Drosophila melanogaster Dmel\CG11162 – Fatty acid hydroxylase domain-containing protein [Q9VYA2]

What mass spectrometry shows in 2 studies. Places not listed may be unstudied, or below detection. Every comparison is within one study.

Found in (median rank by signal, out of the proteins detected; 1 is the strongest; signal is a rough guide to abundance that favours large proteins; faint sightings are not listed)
- midgut [no. 1300 of 2400 (1 study)]

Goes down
- P. entomophila infection (16 h) vs uninfected, in dissected guts of adult male Drosophila melanogaster: 1.6-fold (n=5)
- P. entomophila infection (16 h) vs uninfected, in dissected guts of adult female Drosophila melanogaster: 2.7-fold (n=5)
- 0 h RPF vs -4 h RPF, in midguts of w1118 Drosophila melanogaster animals: 1.9-fold (n=4)
- +2 h RPF vs 0 h RPF, in midguts of w1118 Drosophila melanogaster animals: 1.5-fold (n=4)